TCDM_08628, Serine/threonine protein phosphatase in Trypanosoma cruzi

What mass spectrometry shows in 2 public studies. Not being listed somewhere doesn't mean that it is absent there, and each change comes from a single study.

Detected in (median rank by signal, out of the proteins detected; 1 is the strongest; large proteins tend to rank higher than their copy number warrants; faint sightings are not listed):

* cultured cells | rank 1400 of 3700 (1 study)

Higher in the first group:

* amastigotes vs epimastigotes, in Trypanosoma cruzi Sylvio X10 amastigotes purified from infected H9-C2 cardiomyocyte cultures vs Trypanosoma cruzi Sylvio X10 epimastigotes from axenic culture: 1.7-fold (n=4)
* cell-derived trypomastigotes vs epimastigotes, in Trypanosoma cruzi Sylvio X10 cell culture-derived trypomastigotes from infected H9-C2 cardiomyocyte cultures vs Trypanosoma cruzi Sylvio X10 epimastigotes from axenic culture: 1.4-fold (n=4)